**XIAP (E3 ubiquitin-protein ligase XIAP) in Homo sapiens (entries 1 to 190 of 380)**

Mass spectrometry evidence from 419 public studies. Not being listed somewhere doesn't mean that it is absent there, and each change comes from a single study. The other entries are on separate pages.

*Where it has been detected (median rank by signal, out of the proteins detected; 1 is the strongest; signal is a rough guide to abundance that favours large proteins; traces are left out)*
• NCI-H929 cells | #1100 of 8500 (1 study)
• BT40 cells | #960 of 4600 (1 study)
• MO3.13 cells | #940 of 2000 (1 study)
• luminal progenitor cells | #1700 of 5800 (1 study)
• AsPC-1 cells | #1800 of 5300 (2 studies, 1700 to 2000)
• HCT-15 cells | #2000 of 5900 (2 studies, 1900 to 2200)
• JJN-3 cells | #2500 of 8400 (1 study)
• HCCLM3 cells | #2100 of 5800 (1 study)
• RC-K8 cells | #2500 of 7800 (1 study)
• foreskin fibroblasts | #2500 of 7200 (1 study)
• A549-hACE2 cells | #2400 of 6700 (1 study)
• Hs 578T cells | #2200 of 5500 (1 study)
• A549-hACE2 cells (Homo sapiens with Severe acute respiratory syndrome coronavirus 2) | #2500 of 6700 (1 study)
• prostate cancer organoids | #2600 of 7100 (1 study)
• germinal vesicle oocytes | #2400 of 6000 (1 study)
• Panc 10.05 cells | #2300 of 5500 (1 study)
• soleus muscle | #2400 of 5800 (1 study)
• renal proximal tubular epithelial cells (Homo sapiens with BK polyomavirus) | #2800 of 7500 (1 study)
• TIG-3 cells | #2700 of 6700 (1 study)
• T24 cells | #2900 of 7700 (2 studies, 2000 to 3900)
• giant cell tumor of bone cells | #2800 of 7000 (1 study)
• osteosarcoma cells | #2900 of 7100 (1 study)
• SW620 cells | #2800 of 6800 (3 studies, 1800 to 3100)
• esophagus | #2600 of 5900 (2 studies, 2000 to 3300)
• SUM159PT cells | #2800 of 6400 (1 study)
• SK-OV-3 cells | #2200 of 3900 (1 study)
• brain organoids (Homo sapiens with Oropouche virus) | #2500 of 5200 (1 study)
• choroid plexus organoids | #2800 of 6300 (1 study)
• renal proximal tubular epithelial cells | #3000 of 7500 (1 study)
• GAMG cells | #2900 of 7000 (2 studies, 2300 to 3600)
• bone marrow mesenchymal stem cells | #3000 of 7100 (1 study)
• NCI-H292 cells | #2700 of 6000 (1 study)
• embryoid bodies | #3000 of 7200 (1 study)
• HK-2 cells (Homo sapiens with Severe acute respiratory syndrome coronavirus 2) | #2300 of 4300 (1 study)
• KBM-7 cells | #3100 of 7500 (1 study)
• pancreatic cancer cells | #3000 of 7000 (2 studies, 3000 to 3100)
• K029A cells | #2900 of 6600 (1 study)
• HEK293A cells | #2400 of 4400 (1 study)
• HPAC cells | #2900 of 6100 (1 study)
• NCI-H1568 cells | #3100 of 7200 (1 study)
• OECM-1 cells | #3000 of 6700 (1 study)
• HMy2.C1R cells | #3300 of 7700 (1 study)
• urothelial cells (Homo sapiens with BK polyomavirus) | #3300 of 7500 (1 study)
• HL-60 cells | #2800 of 5600 (2 studies, 2000 to 3600)
• LS180 cells | #3900 of 11000 (1 study)
• urothelial cells | #3300 of 7500 (1 study)
• prostate cancer cells | #2900 of 5800 (2 studies, 1300 to 4600)
• HT-1080 cells | #3600 of 8500 (2 studies, 2800 to 4300)
• mammary epithelial and breast cancer cell lines | #2500 of 4300 (1 study)
• dermal microvascular endothelial cells | #3200 of 6700 (2 studies, 2800 to 3600)
• cardiac microtissue | #2200 of 3300 (1 study)
• trophectoderm-like cells | #3600 of 8600 (1 study)
• A549 cells | #3400 of 7300 (17 studies, middle half 2800 to 3800)
• CHME3 cells | #2400 of 3800 (1 study)
• blastocyst | #3000 of 5800 (1 study)
• A2780 cells | #3400 of 7300 (3 studies, 2800 to 4100)
• UM-UC-3 cells | #2800 of 5200 (1 study)
• pancreas | #3200 of 6400 (3 studies, 2400 to 3800)
• H441 cells | #3500 of 7700 (2 studies, 3300 to 3700)
• Calu-3 cells (Homo sapiens with Severe acute respiratory syndrome coronavirus 2) | #3400 of 7400 (3 studies, 2500 to 4000)
• intestinal organoid monolayers (Homo sapiens with microbial community) | #3200 of 6300 (1 study)
• AC16 cells (Homo sapiens with Severe acute respiratory syndrome coronavirus 2) | #2600 of 4400 (1 study)
• lung adenocarcinoma cells | #3400 of 7100 (2 studies, 2400 to 4400)
• SK-MEL-28 cells | #4200 of 11000 (1 study)
• PANC-1 cells | #3400 of 7200 (4 studies, 980 to 5100)
• A-498 cells | #3500 of 7400 (1 study)
• HUVEC-CS cells | #3100 of 5900 (1 study)
• HAP1 cells | #3400 of 7100 (9 studies, middle half 2800 to 3900)
• monocyte-derived macrophages | #3100 of 5800 (2 studies, 2800 to 3400)
• OVSAHO cells | #2800 of 5000 (1 study)
• ovarian clear cell carcinoma cells | #3200 of 6100 (1 study)
• PSN1 cells | #3800 of 8900 (1 study)
• NCI-H1975 cells | #3600 of 7900 (1 study)
• OVCAR-8 cells | #3200 of 6000 (1 study)
• lentoid bodies | #3800 of 8700 (1 study)
• microglia | #3500 of 7200 (1 study)
• MM.1S cells | #3400 of 6900 (4 studies, 3000 to 4100)
• MDA-MB-468 cells | #3900 of 8800 (2 studies, 3500 to 4200)
• OV81.2 cells | #3500 of 7200 (1 study)
• A549-ACE2 cells | #3100 of 5700 (3 studies, 2800 to 3500)
• D283 Med cells | #4100 of 9600 (1 study)
• osteoblasts | #3500 of 7100 (1 study)
• A549-ACE2 cells (Homo sapiens with Severe acute respiratory syndrome-related coronavirus) | #3200 of 5700 (1 study)
• cancer-associated fibroblasts | #3300 of 6400 (1 study)
• QBI-293 cells | #3500 of 7000 (1 study)
• iPSC-derived microglia | #3400 of 6500 (1 study)
• BT-20 cells | #3300 of 6000 (2 studies, 2700 to 3800)
• NIH:OVCAR-3 cells | #3000 of 4900 (1 study)
• 1321N1 cells | #4400 of 11000 (1 study)
• HT-29 cells | #3900 of 8300 (4 studies, 2100 to 4700)
• pleura | #3200 of 5500 (1 study)
• K562 cells | #3600 of 7000 (14 studies, middle half 3200 to 4000)
• HPAF-II cells | #3000 of 4900 (1 study)
• kidney tubular epithelial cells | #4100 of 9200 (1 study)
• T-REx-293 cells | #4000 of 8900 (1 study)
• SW480 cells | #3800 of 7900 (5 studies, 3200 to 4800)
• ARPE-19 cells | #3900 of 8300 (1 study)
• mesenchymal stem cells | #3600 of 6900 (2 studies, 3400 to 3700)
• A549-ACE2 cells (Homo sapiens with Severe acute respiratory syndrome coronavirus 2) | #3300 of 5700 (3 studies, 2900 to 3500)
• articular chondrocytes | #3700 of 7200 (1 study)
• LS1034 cells | #3800 of 7900 (1 study)
• THP-1 cells | #3200 of 5500 (2 studies, 1500 to 4900)
• HEK293 cells | #3700 of 7100 (24 studies, middle half 3000 to 4200)
• induced neurons | #3900 of 7800 (2 studies, 2700 to 5000)
• midbrain organoids | #3500 of 6300 (1 study)
• T-ALL cells | #3800 of 7500 (1 study)
• A549 cells (Homo sapiens with Influenza A virus) | #4100 of 8800 (2 studies, 3800 to 4400)
• OPM-2 cells | #3900 of 8100 (1 study)
• RKO cells | #3700 of 7100 (4 studies, 2100 to 4300)
• LPS141 cells | #3600 of 6600 (1 study)
• BT-549 cells | #3700 of 7200 (2 studies, 2800 to 4700)
• lymphoma cell lines | #4200 of 9100 (1 study)
• OCI-Ly1 cells | #3900 of 7900 (1 study)
• bronchoalveolar lavage fluid | #3000 of 4600 (1 study)
• Flp-In 293 cells | #3900 of 7700 (1 study)
• melanoma cells | #3800 of 7400 (1 study)
• A549 cells (Homo sapiens with Severe acute respiratory syndrome coronavirus 2) | #3400 of 6000 (2 studies, 3000 to 3900)
• organotypic epidermis | #3600 of 6700 (1 study)
• iPSC-derived dopaminergic neurons | #4200 of 8800 (1 study)
• DU145 cells | #3500 of 6000 (1 study)
• mesangial cells | #3700 of 6800 (1 study)
• IGROV1 cells | #3200 of 5200 (1 study)
• NALM-6 cells | #4000 of 8100 (1 study)
• SK-MEL-2 cells | #3600 of 6600 (1 study)
• JHOC-5 cells | #3700 of 6900 (2 studies, 2800 to 4700)
• RPMI-8226 cells | #3600 of 6200 (2 studies, 3200 to 3900)
• NB1 cells | #4100 of 8300 (2 studies, 3600 to 4700)
• SNU-387 cells | #3600 of 6300 (2 studies, 3200 to 4000)
• KM12C cells | #3700 of 6800 (1 study)
• iPSC-derived cardiomyocytes | #3700 of 6500 (3 studies, 3200 to 6200)
• MIA PaCa-2 cells | #3800 of 6900 (4 studies, 3200 to 4600)
• cholangiocytes | #3900 of 7500 (1 study)
• glioblastoma cells | #3900 of 7200 (3 studies, 3800 to 4700)
• HEK293T cells | #3700 of 6400 (23 studies, middle half 3000 to 4100)
• MD55A3 cells | #4000 of 7700 (1 study)
• ES-2 cells | #3200 of 4800 (1 study)
• induced pluripotent stem cells | #4100 of 7800 (11 studies, middle half 3400 to 4200)
• MCF-7 cells | #4000 of 7600 (10 studies, middle half 3300 to 4200)
• Caco-2 cells (Homo sapiens with Severe acute respiratory syndrome coronavirus 2) | #3400 of 5200 (1 study)
• VL-17A cells | #3600 of 6100 (1 study)
• MDA-MB-231 cells | #3700 of 6400 (12 studies, middle half 2100 to 4100)
• colon | #3600 of 5800 (2 studies, 2600 to 4500)
• Jurkat cells | #4000 of 7500 (9 studies, middle half 3500 to 4300)
• 2-cell embryo | #3700 of 6100 (1 study)
• dermal fibroblasts | #3800 of 6400 (3 studies, 3300 to 4600)
• EA.hy926 cells | #4200 of 7900 (2 studies, 3300 to 5000)
• LM3 cells | #3400 of 5300 (1 study)
• THP-1 macrophages | #3400 of 5200 (4 studies, 2500 to 3800)
• skin fibroblasts | #4000 of 7300 (2 studies, 3900 to 4200)
• THP-1 macrophages (Homo sapiens with Vaccinia virus) | #4000 of 7200 (1 study)
• Ramos cells | #3900 of 6700 (2 studies, 3600 to 4100)
• A549 cells (Homo sapiens with Human adenovirus C serotype 5) | #3500 of 5600 (1 study)
• placenta barrier model | #4000 of 7000 (1 study)
• SNU-423 cells | #3900 of 6600 (1 study)
• LX-2 cells | #4100 of 7300 (2 studies, 4000 to 4100)
• U-87 MG cells | #4200 of 7900 (2 studies, 3600 to 4900)
• NCI-H2030 cells | #3700 of 6200 (1 study)
• hESC-derived organoids | #4000 of 7200 (1 study)
• colorectal adenoma | #3800 of 6300 (2 studies, 3400 to 4100)
• cerebral organoids | #3900 of 6800 (4 studies, 2600 to 4800)
• LM2 cells | #4100 of 7400 (1 study)
• cortical organoids | #3300 of 4800 (1 study)
• peripheral blood mononuclear cells | #3700 of 5900 (1 study)
• liver | #4000 of 7000 (3 studies, 2900 to 5100)
• cancer cell lines | #4000 of 6900 (2 studies, 3400 to 4600)
• iPSC-derived myoblasts | #3600 of 5700 (1 study)
• transplanted colon organoids | #3900 of 6700 (1 study)
• A375R cells | #3600 of 5600 (1 study)
• Huh7 cells | #4600 of 9000 (4 studies, 3800 to 4800)
• brain microvascular endothelial cells | #3700 of 5900 (2 studies, 2800 to 4600)
• A375 cells | #4100 of 7400 (6 studies, 760 to 4300)
• skin | #3500 of 5200 (1 study)
• LNCaP cells | #3900 of 6400 (4 studies, 2800 to 5300)
• U2OS cells | #4500 of 8300 (4 studies, 3400 to 5600)
• KM12SM cells | #4000 of 6700 (1 study)
• SK-N-BE(2) cells | #4300 of 7600 (1 study)
• CaOV3 cells | #3500 of 5000 (1 study)
• embryonic stem cells | #4400 of 8100 (4 studies, 3400 to 4900)
• iPSC-derived midbrain progenitor cells | #4000 of 6700 (1 study)
• SCaBER cells | #3600 of 5400 (1 study)
• 22Rv1 cells | #4000 of 6300 (2 studies, 3200 to 4700)
• SNU-C5 cells (Homo sapiens with Escherichia coli) | #4800 of 9100 (1 study)
• KYSE-270 cells | #4500 of 8300 (1 study)
• Flp-In T-REx 293 cells | #4600 of 8300 (1 study)
• PC-3 cells | #4400 of 7500 (4 studies, 4100 to 5200)
• pancreatic tumor | #4600 of 8200 (2 studies, 4300 to 4800)
• iPSC-derived astrocytes | #4200 of 6900 (2 studies, 4100 to 4200)
• lung | #5000 of 9800 (2 studies, 4900 to 5000)
• exocrine pancreas | #4100 of 6700 (1 study)
• hTERT RPE-1 cells | #4500 of 7800 (2 studies, 3700 to 5300)